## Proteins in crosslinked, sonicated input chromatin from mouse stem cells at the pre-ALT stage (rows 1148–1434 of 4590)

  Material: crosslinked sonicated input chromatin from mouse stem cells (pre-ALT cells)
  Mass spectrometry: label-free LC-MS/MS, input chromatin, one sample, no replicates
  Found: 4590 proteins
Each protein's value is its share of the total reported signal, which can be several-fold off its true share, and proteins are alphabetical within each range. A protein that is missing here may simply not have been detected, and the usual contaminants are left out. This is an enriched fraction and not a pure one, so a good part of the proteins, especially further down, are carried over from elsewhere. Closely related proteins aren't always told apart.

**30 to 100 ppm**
gene	accession	description	known location
Aarsd1	Q3THG9	Alanyl-tRNA editing protein Aarsd1	cytoplasm
Acaa2	Q8BWT1	3-ketoacyl-CoA thiolase, mitochondrial	mitochondrion
Acad9	Q8JZN5	Complex I assembly factor ACAD9, mitochondrial	mitochondrion
Acadvl	P50544	Very long-chain specific acyl-CoA dehydrogenase, mitochondrial	mitochondrion
Acp1	Q9D358	Low molecular weight phosphotyrosine protein phosphatase	cytoplasm
Adprh	P54923	ADP-ribosylhydrolase ARH1	
Adrm1	Q9JKV1	Proteasomal ubiquitin receptor ADRM1	cytoplasm and nucleus
Afg3l2	Q8JZQ2	Mitochondrial inner membrane m-AAA protease component AFG3L2	mitochondrion
Ahcyl1	Q80SW1	S-adenosylhomocysteine hydrolase-like protein 1	endoplasmic reticulum and cytoplasm
Ankfy1	Q810B6	Rabankyrin-5	cytoplasm and endosome membrane
Anxa4	P97429	Annexin A4	zymogen granule membrane
Ap3b1	Q9Z1T1	AP-3 complex subunit beta-1	cytoplasmic vesicle and clathrin-coated vesicle membrane
Arf6	P62331	ADP-ribosylation factor 6	cytoplasm and cytosol
Arglu1	Q3UL36	Arginine and glutamate-rich protein 1	nucleus and chromosome
Arhgap1	Q5FWK3	Rho GTPase-activating protein 1	cytoplasm
Arhgef1	Q61210	Rho guanine nucleotide exchange factor 1	cytoplasm and membrane
Arpc3	Q9JM76	Actin-related protein 2/3 complex subunit 3	cytoplasm and cytoskeleton
Aspscr1	Q8VBT9	Tether containing UBX domain for GLUT4	endomembrane system and endoplasmic reticulum
Atad1	Q9D5T0	Outer mitochondrial transmembrane helix translocase	mitochondrion and peroxisome
Atl2	Q6PA06	Atlastin-2	endoplasmic reticulum
Atp5mk	Q78IK2	ATP synthase F(0) complex subunit k, mitochondrial	mitochondrion
Atp6v1h	Q8BVE3	V-type proton ATPase subunit H	cytoplasmic vesicle and clathrin-coated vesicle membrane
Atxn2	O70305	Ataxin-2	cytoplasm
Baz1b	Q9Z277	Tyrosine-protein kinase BAZ1B	nucleus
Baz2a	Q91YE5	Bromodomain adjacent to zinc finger domain protein 2A	nucleus and nucleolus
Bcap31	Q61335	B-cell receptor-associated protein 31	endoplasmic reticulum
Bcat2	O35855	Branched-chain-amino-acid aminotransferase, mitochondrial	mitochondrion
Bckdha	P50136	2-oxoisovalerate dehydrogenase subunit alpha, mitochondrial	mitochondrion
Blmh	Q8R016	Bleomycin hydrolase	cytoplasm and cytoplasmic granule
Bptf	A2A654	Bromodomain PHD finger transcription factor	
Brd2	Q7JJ13	Bromodomain-containing protein 2	nucleus and chromosome
Btaf1	E9QAE3	B-TFIID TATA-box binding protein associated factor 1	
Cald1	E9QA15	Caldesmon 1	
Cbr3	Q8K354	Carbonyl reductase [NADPH] 3	cytoplasm
Ccar2	Q8VDP4	Cell cycle and apoptosis regulator protein 2	nucleus and cytoplasm
Ccnb1	P24860	G2/mitotic-specific cyclin-B1	cytoplasm and nucleus
Cd2ap	Q9JLQ0	CD2-associated protein	cytoplasm and cytoskeleton
Cdc16	Q8R349	Cell division cycle protein 16 homolog	
Cdk9	Q99J95	Cyclin-dependent kinase 9	nucleus and cytoplasm
Celf1	P28659	CUGBP Elav-like family member 1	nucleus and cytoplasm
Cgn	P59242	Cingulin	cell junction and tight junction
Chmp2a	Q9DB34	Charged multivesicular body protein 2a	late endosome membrane and cytoplasm
Ciapin1	Q8WTY4	Anamorsin	cytoplasm and nucleus
Cip2a	Q8BWY9	Protein CIP2A	cytoplasm and chromosome
Clint1	Q99KN9	Clathrin interactor 1	cytoplasm and perinuclear region
Cmpk1	Q9DBP5	UMP-CMP kinase	nucleus and cytoplasm
Cpsf7	Q8BTV2	Cleavage and polyadenylation specificity factor subunit 7	nucleus and cytoplasm
Creb1	Q01147	Cyclic AMP-responsive element-binding protein 1	nucleus
Cstb	Q62426	Cystatin-B	cytoplasm
Cstf1	Q99LC2	Cleavage stimulation factor subunit 1	nucleus
Cstf3	Q99LI7	Cleavage stimulation factor subunit 3	nucleus
Ctc1	Q5SUQ9	CST complex subunit CTC1	nucleus and chromosome
Ctr9	Q62018	RNA polymerase-associated protein CTR9 homolog	nucleus
Cul2	Q9D4H8	Cullin-2	nucleus
Cyc1	Q9D0M3	Cytochrome c1, heme protein, mitochondrial	mitochondrion
Cycs	P62897	Cytochrome c, somatic	mitochondrion
Cyrib	Q921M7	CYFIP-related Rac1 interactor B	membrane and mitochondrion
Dars2	Q8BIP0	Aspartate--tRNA ligase, mitochondrial	mitochondrion
Dbnl	Q62418	Drebrin-like protein	cytoplasm and cytoskeleton
Dcaf13	Q6PAC3	DDB1- and CUL4-associated factor 13	nucleus and nucleolus
Dctn2	Q99KJ8	Dynactin subunit 2	cytoplasm and cytoskeleton
Ddah2	Q99LD8	Putative hydrolase DDAH2	cytoplasm and mitochondrion
Ddi2	A2ADY9	Protein DDI1 homolog 2	cytoplasm and cytosol
Ddx10	Q80Y44	Probable ATP-dependent RNA helicase DDX10	cytoplasm and nucleus
Ddx24	Q9ESV0	ATP-dependent RNA helicase DDX24	cytoplasm and nucleus
Ddx47	Q9CWX9	Probable ATP-dependent RNA helicase DDX47	nucleus and nucleolus
Ddx52	Q8K301	Probable ATP-dependent RNA helicase DDX52	nucleus and nucleolus
Ddx54	Q8K4L0	ATP-dependent RNA helicase DDX54	nucleus and nucleolus
Ddx56	Q9D0R4	Probable ATP-dependent RNA helicase DDX56	nucleus and nucleolus
Ddx6	P54823	Probable ATP-dependent RNA helicase DDX6	cytoplasm and p-body
Dek	Q7TNV0	Protein DEK	nucleus
Dhrs4	Q99LB2	Dehydrogenase/reductase SDR family member 4	peroxisome
Dhx36	Q8VHK9	ATP-dependent DNA/RNA helicase DHX36	nucleus and cytoplasm
Dhx38	Q80X98	Pre-mRNA-splicing factor ATP-dependent RNA helicase PRP16	
Dido1	Q8C9B9	Death-inducer obliterator 1	cytoplasm and nucleus
Dlg1	Q811D0	Disks large homolog 1	cell membrane and basolateral cell membrane
Dpysl2	O08553	Dihydropyrimidinase-related protein 2	cytoplasm and cytosol
Dync1i2	O88487	Cytoplasmic dynein 1 intermediate chain 2	cytoplasm and cytoskeleton
Eif2b4	Q61749	Translation initiation factor eIF2B subunit delta	cytoplasm and cytosol
Eif2b5	Q8CHW4	Translation initiation factor eIF2B subunit epsilon	cytoplasm and cytosol
Eif3k	Q9DBZ5	Eukaryotic translation initiation factor 3 subunit K	nucleus and cytoplasm
Emc8	O70378	ER membrane protein complex subunit 8	endoplasmic reticulum
Eml4	Q3UMY5	Echinoderm microtubule-associated protein-like 4	cytoplasm and cytoskeleton
Ephx2	P34914	Bifunctional epoxide hydrolase 2	cytoplasm and peroxisome
Ezh2	Q61188	Histone-lysine N-methyltransferase EZH2	nucleus and chromosome
FAM120A	Q6A0A9	Constitutive coactivator of PPAR-gamma-like protein 1	cytoplasm and cell membrane
Fam98b	Q80VD1	Protein FAM98B	nucleus and cytoplasm
Fanci	Q8K368	Fanconi anemia group I protein homolog	nucleus and cytoplasm
Fermt2	Q8CIB5	Fermitin family homolog 2	cytoplasm and cell cortex
Fmr1	P35922	Fragile X messenger ribonucleoprotein 1	cytoplasm and cytoplasmic ribonucleoprotein granule
Gfm1	Q8K0D5	Elongation factor G, mitochondrial	mitochondrion
Gnai2/Gnai1	P08752	Guanine nucleotide-binding protein G(i) subunit alpha-2	cytoplasm and cytoskeleton
Golga5	Q9QYE6	Golgin subfamily A member 5	Golgi
Golgb1	E9PVZ8	Golgin B1	
Gpx1	P11352	Glutathione peroxidase 1	cytoplasm and mitochondrion
Grhpr	Q91Z53	Glyoxylate reductase/hydroxypyruvate reductase	
Grwd1	Q810D6	Glutamate-rich WD repeat-containing protein 1	nucleus and nucleolus
Gsto1	O09131	Glutathione S-transferase omega-1	cytoplasm and cytosol
Gtf2e2	Q9D902	General transcription factor IIE subunit 2	nucleus
Gtpbp1	O08582	GTP-binding protein 1	cytoplasm
Hnrnpa0	Q9CX86	Heterogeneous nuclear ribonucleoprotein A0	nucleus
Hnrnpll	Q921F4	Heterogeneous nuclear ribonucleoprotein L-like	
Hpf1	Q8CFE2	Histone PARylation factor 1	chromosome and nucleus
Igf2r	Q07113	Cation-independent mannose-6-phosphate receptor	Golgi and endosome membrane
Ik	Q9Z1M8	Protein Red	nucleus and nucleoplasm
Imp4	Q8VHZ7	U3 small nucleolar ribonucleoprotein protein IMP4	nucleus and nucleolus
Impact	O55091	Protein IMPACT	cytoplasm
Ints11	Q9CWS4	Integrator complex subunit 11	nucleus and cytoplasm
Ints7	Q7TQK1	Integrator complex subunit 7	nucleus and chromosome
Ipo11	Q8K2V6	Importin-11	cytoplasm and nucleus
Ist1	Q9CX00	IST1 homolog	cytoplasmic vesicle and cytoplasm
Itga6	Q61739	Integrin alpha-6	cell membrane
Jade1	Q6ZPI0	Protein Jade-1	nucleus and chromosome
Kat7	Q5SVQ0	Histone acetyltransferase KAT7	nucleus and chromosome
Kdm5b	Q80Y84	Lysine-specific demethylase 5B	nucleus
Kif13b	A0A286YCV9	Kinesin family member 13B	
Kif20a	P97329	Kinesin-like protein KIF20A	Golgi and cytoplasm
Kif22	Q3V300	Kinesin-like protein KIF22	nucleus and cytoplasm
Krr1	Q8BGA5	KRR1 small subunit processome component homolog	nucleus and nucleolus
Larp7	Q05CL8	La-related protein 7	nucleus and nucleoplasm
Lgals3	P16110	Galectin-3	cytoplasm and nucleus
Lin28a	Q8K3Y3	Protein lin-28 homolog A	cytoplasm and rough endoplasmic reticulum
Lin7c	O88952	Protein lin-7 homolog C	cell membrane and basolateral cell membrane
Lmnb2	P21619	Lamin-B2	nucleus
Lrrc40	Q9CRC8	Leucine-rich repeat-containing protein 40	
Lrrc47	Q505F5	Leucine-rich repeat-containing protein 47	
LRWD1	Q8BUI3	Leucine-rich repeat and WD repeat-containing protein 1	nucleus and chromosome
Lyar	Q08288	Cell growth-regulating nucleolar protein	nucleus and nucleolus
Mad1l1	Q9WTX8	Mitotic spindle assembly checkpoint protein MAD1	nucleus and chromosome
Mak16	Q8BGS0	Protein MAK16 homolog	nucleus and nucleolus
Mark2	Q05512	Serine/threonine-protein kinase MARK2	cell membrane and lateral cell membrane
Mat2b	Q99LB6	Methionine adenosyltransferase 2 subunit beta	
Mbd3	Q9Z2D8	Methyl-CpG-binding domain protein 3	nucleus and chromosome
Mcmbp	Q8R3C0	Mini-chromosome maintenance complex-binding protein	nucleus
Me2	Q99KE1	NAD-dependent malic enzyme, mitochondrial	mitochondrion
Metap1	Q8BP48	Methionine aminopeptidase 1	cytoplasm
Mif	P34884	Macrophage migration inhibitory factor	secreted and cytoplasm
Mms19	Q9D071	MMS19 nucleotide excision repair protein homolog	nucleus and cytoplasm
Morc3	F7BJB9	MORC family CW-type zinc finger protein 3	nucleus and nucleoplasm
Mri1	Q9CQT1	Methylthioribose-1-phosphate isomerase	cytoplasm and nucleus
Mrpl12	Q9DB15	Large ribosomal subunit protein bL12m	mitochondrion
Mrps30	Q9D0G0	Large ribosomal subunit protein mL65	mitochondrion
Msto1	Q2YDW2	Protein misato homolog 1	mitochondrion and cytoplasm
Mta3	Q924K8	Metastasis-associated protein MTA3	nucleus and cytoplasm
Mtap	Q9CQ65	S-methyl-5'-thioadenosine phosphorylase	cytoplasm and nucleus
Mtdh	Q80WJ7	Protein LYRIC	endoplasmic reticulum and nucleus
Myo1b	P46735	Unconventional myosin-Ib	
Myo1c	Q9WTI7	Unconventional myosin-Ic	cytoplasm and nucleus
Nae1	Q8VBW6	NEDD8-activating enzyme E1 regulatory subunit	cell membrane
Nans	Q99J77	N-acetylneuraminate-9-phosphate synthase	cytoplasm
Napa	Q9DB05	Alpha-soluble NSF attachment protein	cell membrane
Nckap1	P28660	Nck-associated protein 1	cell membrane and cell projection
Ndufa6	Q9CQZ5	NADH dehydrogenase [ubiquinone] 1 alpha subcomplex subunit 6	mitochondrion
Ndufa9	Q9DC69	NADH dehydrogenase [ubiquinone] 1 alpha subcomplex subunit 9, mitochondrial	mitochondrion
Ndufs3	Q9DCT2	NADH dehydrogenase [ubiquinone] iron-sulfur protein 3, mitochondrial	mitochondrion
Ndufv1	Q91YT0	NADH dehydrogenase [ubiquinone] flavoprotein 1, mitochondrial	mitochondrion
Nelfe	P19426	Negative elongation factor E	nucleus and chromosome
Ngdn	Q9DB96	Neuroguidin	nucleus and nucleolus
Niban2	Q8R1F1	Protein Niban 2	cytoplasm and cytosol
Nln	Q91YP2	Neurolysin, mitochondrial	mitochondrion and cytoplasm
Nmral1	Q8K2T1	NmrA-like family domain-containing protein 1	cytoplasm and perinuclear region
Noc4l	Q8BHY2	Nucleolar complex protein 4 homolog	nucleus and nucleolus
Nomo1	Q6GQT9	BOS complex subunit NOMO1	endoplasmic reticulum
Nudcd3	Q8R1N4	NudC domain-containing protein 3	
Nudt16l1	Q8VHN8	Tudor-interacting repair regulator protein	nucleus
Nup37	Q9CWU9	Nucleoporin Nup37	chromosome and centromere
Nup43	P59235	Nucleoporin Nup43	chromosome and centromere
Orc1	Q9Z1N2	Origin recognition complex subunit 1	nucleus
Ostf1	Q62422	Osteoclast-stimulating factor 1	cytoplasm
Pacsin2	Q9WVE8	Protein kinase C and casein kinase substrate in neurons protein 2	cytoplasm and cytoskeleton
Pak1ip1	Q9DCE5	p21-activated protein kinase-interacting protein 1	nucleus and nucleolus
Pak2	Q8CIN4	Serine/threonine-protein kinase PAK 2	cytoplasm and nucleus
Palm3	A2TJV2	Paralemmin-3	cytoplasm and cell membrane
Pbdc1	Q9D0B6	Protein PBDC1	
Pcm1	Q9R0L6	Pericentriolar material 1 protein	cytoplasm and cytoskeleton
Pcnp	Q6P8I4	PEST proteolytic signal-containing nuclear protein	nucleus
Pdcd5	P56812	Programmed cell death protein 5	
Pelo	Q80X73	Protein pelota homolog	cytoplasm
Pfdn6	Q03958	Prefoldin subunit 6	
Pgls	Q9CQ60	6-phosphogluconolactonase	cytoplasm
Phf5a	P83870	PHD finger-like domain-containing protein 5A	nucleus
Pipox	Q9D826	Peroxisomal sarcosine oxidase	peroxisome
Plpbp	Q9Z2Y8	Pyridoxal phosphate homeostasis protein	
Pmpca	Q9DC61	Mitochondrial-processing peptidase subunit alpha	mitochondrion
Pnkp	Q9JLV6	Bifunctional polynucleotide phosphatase/kinase	nucleus
Pnn	O35691	Pinin	nucleus and cell junction
Pold1	P52431	DNA polymerase delta catalytic subunit	nucleus
Poldip2	Q91VA6	Polymerase delta-interacting protein 2	mitochondrion and nucleus
Por	P37040	NADPH--cytochrome P450 reductase	endoplasmic reticulum
Ppan	Q91YU8	Suppressor of SWI4 1 homolog	nucleus and nucleolus
Ppp1r7	Q3UM45	Protein phosphatase 1 regulatory subunit 7	nucleus
Ppp4r2	Q0VGB7	Serine/threonine-protein phosphatase 4 regulatory subunit 2	cytoplasm and cytoskeleton
Prdx3	P20108	Thioredoxin-dependent peroxide reductase, mitochondrial	mitochondrion and cytoplasm
Prdx5	P99029	Peroxiredoxin-5, mitochondrial	mitochondrion and cytoplasm
Prep	Q9QUR6	Prolyl endopeptidase	cytoplasm
Prps1	Q9D7G0	Ribose-phosphate pyrophosphokinase 1	
Prps2	Q9CS42	Ribose-phosphate pyrophosphokinase 2	
Ptges3	Q9R0Q7	Prostaglandin E synthase 3	cytoplasm
Pwp2	Q8BU03	Periodic tryptophan protein 2 homolog	nucleus and nucleolus
Rab14	Q91V41	Ras-related protein Rab-14	recycling endosome and early endosome membrane
Rab2a/Rab2b	P53994	Ras-related protein Rab-2A	endoplasmic reticulum and melanosome
Rab8a	P55258	Ras-related protein Rab-8A	cell membrane and Golgi
Rabggta	Q9JHK4	Geranylgeranyl transferase type-2 subunit alpha	
Rad51	Q08297	DNA repair protein RAD51 homolog 1	nucleus and cytoplasm
Rae1	Q8C570	mRNA export factor	cytoplasm and nucleus
Rai14	Q9EP71	Ankycorbin	cytoplasm and cytoskeleton
Rbm12	Q8R4X3	RNA-binding protein 12	nucleus
Rbm15	Q0VBL3	RNA-binding protein 15	nucleus and nucleoplasm
Rbm28	Q8CGC6	RNA-binding protein 28	nucleus and nucleolus
Rbpms	Q9WVB0	RNA-binding protein with multiple splicing	nucleus and cytoplasm
Rbpms2	Q8VC52	RNA-binding protein with multiple splicing 2	cytoplasm and nucleus
Rex2	A2AWF2	Reduced expression 2	
Rfc1	P35601	Replication factor C subunit 1	nucleus
Rfc3	Q8R323	Replication factor C subunit 3	nucleus
Rnf181	Q9CY62	E3 ubiquitin-protein ligase RNF181	
Rrp7a	Q9D1C9	Ribosomal RNA-processing protein 7 homolog A	nucleus and nucleolus
RtcA	Q9D7H3	RNA 3'-terminal phosphate cyclase	nucleus and nucleoplasm
Safb	D3YXK2	Scaffold attachment factor B1	nucleus
Samm50	Q8BGH2	Sorting and assembly machinery component 50 homolog	mitochondrion and cytoplasm
Sap18	O55128	Histone deacetylase complex subunit SAP18	nucleus and cytoplasm
Sde2	Q8K1J5	Splicing regulator SDE2	nucleus and cytoplasm
Sec11a	Q9R0P6	Signal peptidase complex catalytic subunit SEC11A	endoplasmic reticulum
Sec23ip	Q6NZC7	SEC23-interacting protein	cytoplasmic vesicle and copii-coated vesicle membrane
Sec24a	Q3U2P1	Protein transport protein Sec24A	cytoplasmic vesicle and copii-coated vesicle membrane
Sec24c	G3X972	SEC24 homolog C, COPII coat complex component	
Serpinb6	Q60854	Serpin B6	cytoplasm
Setd1a	E9PYH6	Histone-lysine N-methyltransferase SETD1A	nucleus and chromosome
Sf1	Q64213	Splicing factor 1	nucleus
Sf3b4	Q8QZY9	Splicing factor 3B subunit 4	nucleus
Sgpl1	Q8R0X7	Sphingosine-1-phosphate lyase 1	endoplasmic reticulum
Sirt1	Q923E4	NAD-dependent protein deacetylase sirtuin-1	nucleus and pml body
Slk	O54988	STE20-like serine/threonine-protein kinase	cytoplasm
Smarce1	O54941	SWI/SNF-related matrix-associated actin-dependent regulator of chromatin subfamily E member 1	nucleus
Smchd1	Q6P5D8	Structural maintenance of chromosomes flexible hinge domain-containing protein 1	chromosome
Snrpe	P62305	Small nuclear ribonucleoprotein E	cytoplasm and cytosol
Snw1	Q9CSN1	SNW domain-containing protein 1	nucleus
Snx27	Q3UHD6	Sorting nexin-27	early endosome membrane and cytoplasm
Sod2	P09671	Superoxide dismutase [Mn], mitochondrial	mitochondrion
Spag7	Q7TNE3	Sperm-associated antigen 7	nucleus
Spr	Q64105	Sepiapterin reductase	cytoplasm
Sri	Q6P069	Sorcin	cytoplasm and sarcoplasmic reticulum membrane
Srprb	P47758	Signal recognition particle receptor subunit beta	endoplasmic reticulum
Srsf11	Q3UIX4	Serine and arginine-rich splicing factor 11	
Suclg1	Q9WUM5	Succinate--CoA ligase [ADP/GDP-forming] subunit alpha, mitochondrial	mitochondrion
Surf6	P70279	Surfeit locus protein 6	nucleus and nucleoplasm
Sympk	Q80X82	Symplekin	cytoplasm and cytoskeleton
Tacc3	Q9JJ11	Transforming acidic coiled-coil-containing protein 3	cytoplasm and cytoskeleton
Taf15	Q8BQ46	TAF15 RNA polymerase II, TATA box binding protein (TBP)-associated factor	
Taf7	Q9R1C0	Transcription initiation factor TFIID subunit 7	nucleus
Thoc2	B1AZI6	THO complex subunit 2	nucleus and cytoplasm
Timeless	Q9R1X4	Protein timeless homolog	nucleus and chromosome
Timm44	O35857	Mitochondrial import inner membrane translocase subunit TIM44	mitochondrion
Timm50	Q9D880	Mitochondrial import inner membrane translocase subunit TIM50	mitochondrion
Tle3	Q08122	Transducin-like enhancer protein 3	nucleus
Tmed10	Q9D1D4	Transmembrane emp24 domain-containing protein 10	endoplasmic reticulum and Golgi
Tnpo3	Q6P2B1	Transportin-3	nucleus and cytoplasm
Tpm4	Q6IRU2	Tropomyosin alpha-4 chain	cytoplasm and cytoskeleton
Tra2a	Q6PFR5	Transformer-2 protein homolog alpha	nucleus
Trim24	Q64127	Transcription intermediary factor 1-alpha	nucleus and cytoplasm
Trip13	Q3UA06	Pachytene checkpoint protein 2 homolog	
Trmt1	Q3TX08	tRNA (guanine(26)-N(2))-dimethyltransferase	mitochondrion and nucleus
Trmt2a	Q8BNV1	tRNA (uracil-5-)-methyltransferase homolog A	cytoplasm and cytosol
Tut4	B2RX14	Terminal uridylyltransferase 4	nucleus and cytoplasm
Twf1	Q91YR1	Twinfilin-1	cytoplasm and cytoskeleton
Uba6	Q8C7R4	Ubiquitin-like modifier-activating enzyme 6	
Ublcp1	Q8BGR9	Ubiquitin-like domain-containing CTD phosphatase 1	nucleus
Ubr5	Q80TP3	E3 ubiquitin-protein ligase UBR5	nucleus and cytoplasm
Uck2	Q99PM9	Uridine-cytidine kinase 2	
Uggt1	Q6P5E4	UDP-glucose:glycoprotein glucosyltransferase 1	endoplasmic reticulum
Urb1	Q571H0	Nucleolar pre-ribosomal-associated protein 1	nucleus and nucleolus
Usp15	Q8R5H1	Ubiquitin carboxyl-terminal hydrolase 15	cytoplasm and nucleus
Usp48	Q3V0C5	Ubiquitin carboxyl-terminal hydrolase 48	cytoplasm and nucleus
Utp14a	Q640M1	U3 small nucleolar RNA-associated protein 14 homolog A	nucleus and nucleolus
Utp4	Q8R2N2	U3 small nucleolar RNA-associated protein 4 homolog	nucleus and nucleolus
Vapb	Q9QY76	Vesicle-associated membrane protein-associated protein B	endoplasmic reticulum
Vps26a	P40336	Vacuolar protein sorting-associated protein 26A	cytoplasm and endosome membrane
Vps36	Q91XD6	Vacuolar protein-sorting-associated protein 36	cytoplasm and endosome
Vps4b	P46467	Vacuolar protein sorting-associated protein 4B	late endosome membrane
Vrk1	Q80X41	Serine/threonine-protein kinase VRK1	nucleus and cytoplasm
Wapl	Q65Z40	Wings apart-like protein homolog	nucleus and chromosome
Wbp11	Q923D5	WW domain-binding protein 11	nucleus and cytoplasm
Wdr5	P61965	WD repeat-containing protein 5	nucleus
Wdr75	Q3U821	WD repeat-containing protein 75	nucleus and nucleolus
Wdtc1	Q80ZK9	WD and tetratricopeptide repeats protein 1	
Xpot	Q9CRT8	Exportin-T	nucleus and cytoplasm
Xrn2	Q9DBR1	5'-3' exoribonuclease 2	nucleus and nucleolus
Ythdf1	P59326	YTH domain-containing family protein 1	cytoplasm and p-body